Title: Dihydrolipoyllysine-residue succinyltransferase component of 2-oxoglutarate dehydrogenase complex, mitochondrial (alpha-KGDHC), Drosophila melanogaster

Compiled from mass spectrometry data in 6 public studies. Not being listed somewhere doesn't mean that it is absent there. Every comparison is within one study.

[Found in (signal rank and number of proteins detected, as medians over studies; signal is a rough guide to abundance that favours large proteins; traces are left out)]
whole body [rank 120 of 4300 (2 studies, 84 to 160)]
flight muscle [rank 120 of 2200 (1 study)]

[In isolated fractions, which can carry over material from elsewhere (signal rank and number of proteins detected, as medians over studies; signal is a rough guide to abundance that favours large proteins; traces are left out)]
brain, mitochondria [rank 77 of 2000 (1 study)]
L2-4 cells, final pellet [rank 420 of 3300 (1 study)]
L2-4 cells, soluble nuclear extract [rank 540 of 3800 (1 study)]
L2-4 cells, chromatin [rank 610 of 3400 (1 study)]
L2-4 cells, membranes [rank 740 of 3900 (1 study)]

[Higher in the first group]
P. entomophila infection (6 h) vs uninfected — dissected guts of adult male Drosophila melanogaster — 1.5x (n=5)
P. entomophila infection (16 h) vs uninfected — dissected guts of adult male Drosophila melanogaster — 1.7x (n=5)
P. entomophila infection (16 h) vs uninfected — dissected guts of adult female Drosophila melanogaster — 1.7x (n=5)

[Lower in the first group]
germ-free vs conventionally reared — whole Drosophila melanogaster flies — 1.8x (n=3)